# Axin interactor, dorsalization associated (AIDA) in Chlorocebus sabaeus

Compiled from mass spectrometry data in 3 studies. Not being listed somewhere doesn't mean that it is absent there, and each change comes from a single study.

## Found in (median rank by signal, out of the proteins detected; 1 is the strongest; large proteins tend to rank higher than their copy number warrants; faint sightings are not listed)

  Vero E6 cells: no. 2100 of 6100 (1 study)
  COS-7 cells: no. 2600 of 7900 (1 study)
  Vero E6 cells (Chlorocebus sabaeus with Severe acute respiratory syndrome coronavirus 2): no. 2500 of 5300 (2 studies, 2000 to 2900)